## Rattus norvegicus Capn5 Calpain-5

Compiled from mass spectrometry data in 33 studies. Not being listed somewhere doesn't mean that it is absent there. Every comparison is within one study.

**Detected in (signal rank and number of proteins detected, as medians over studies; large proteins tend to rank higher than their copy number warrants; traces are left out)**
  blood [rank 350 of 1400 (1 study)]
  lateral septum [rank 1200 of 3800 (1 study)]
  spinal cord [rank 1800 of 6200 (3 studies, 1700 to 2700)]
  trigeminal ganglion [rank 1600 of 4800 (1 study)]
  brain [rank 1900 of 6100 (2 studies, 1500 to 2300)]
  lung [rank 2100 of 7600 (2 studies, 2000 to 2200)]
  medial prefrontal cortex [rank 1700 of 4500 (1 study)]
  prostate [rank 1600 of 3900 (1 study)]
  cultured neuronal cells [rank 2200 of 6300 (1 study)]
  frontal cortex [rank 2100 of 5800 (2 studies, 1400 to 2800)]
  nucleus accumbens [rank 2400 of 5900 (2 studies, 1900 to 3000)]
  hippocampus [rank 2300 of 5200 (6 studies, 1400 to 3900)]
  cerebral cortex [rank 2100 of 3900 (1 study)]
  cortical neurons [rank 2400 of 4700 (1 study)]
  glomerulus [rank 3200 of 6200 (1 study)]
  R28 cells [rank 2700 of 4200 (1 study)]
  medial amygdala [rank 2900 of 4500 (1 study)]
  neurointermediate lobe of pituitary [rank 3700 of 7400 (2 studies, 3100 to 4300)]
  heart [rank 4700 of 6700 (1 study)]
  bone marrow mesenchymal stromal cells [rank 5100 of 7300 (1 study)]
  INS-1E cells [rank 6200 of 10000 (1 study)]

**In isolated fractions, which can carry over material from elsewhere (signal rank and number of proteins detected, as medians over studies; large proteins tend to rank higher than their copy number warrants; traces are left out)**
  L6 myoblasts, membranes [rank 450 of 6200 (1 study)]
  frontal cortex, synaptosomes [rank 1100 of 6700 (1 study)]

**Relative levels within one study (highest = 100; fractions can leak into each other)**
  lung 100, kidney 26, testis 20
  fractions of INS-1E cells: nucleus 100, membranes 32, whole 21, cytoplasm 6

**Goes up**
  neonatal rat ventricular myocytes in culture; Tbx18 transduction vs GFP transduction: 2.8-fold (n=5)

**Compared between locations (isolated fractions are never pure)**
  Rattus norvegicus INS-1E cells; nucleus vs total lysate: 4.6-fold higher (n=3)
  Rattus norvegicus; tubules vs glomeruli, after ex vivo perifusion: 5.5-fold lower (n=3)
  Rattus norvegicus; lung vs kidney: 3.4-fold higher (n=4)